Transcription termination factor Rho (rho) in Gluconacetobacter diazotrophicus

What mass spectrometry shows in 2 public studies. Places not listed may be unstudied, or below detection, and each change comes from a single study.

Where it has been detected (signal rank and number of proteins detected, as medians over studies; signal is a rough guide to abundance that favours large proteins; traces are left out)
cultured cells  #440 of 690 (1 study)

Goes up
2.5 mM CoCl2 vs untreated [Gluconacetobacter diazotrophicus PAL5 cells grown to exponential phase]: 1.6× (n=3)
3.5 mM zinc chloride (12 h) vs untreated [Gluconacetobacter diazotrophicus PAL5 cell cultures]: 2.5× (n=3)